## pst2, Paired amphipathic helix protein pst2, Schizosaccharomyces pombe

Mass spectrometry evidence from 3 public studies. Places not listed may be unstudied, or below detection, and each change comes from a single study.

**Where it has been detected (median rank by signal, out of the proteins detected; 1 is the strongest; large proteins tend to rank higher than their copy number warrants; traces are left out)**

- cultured cells	#1700 of 3000 (2 studies, 1400 to 1900)

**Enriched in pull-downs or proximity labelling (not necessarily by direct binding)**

- anti-GFP pull-downs of MNase-solubilized chromatin from fission yeast cells; GFP-CENP-A (Cnp1) pull-down vs untagged control: 86-fold (n=4)
- anti-HA pull-downs from fission yeast cells; Ino80-3HA pull-down vs untagged control: quantified only in Ino80-HA bait (n=3)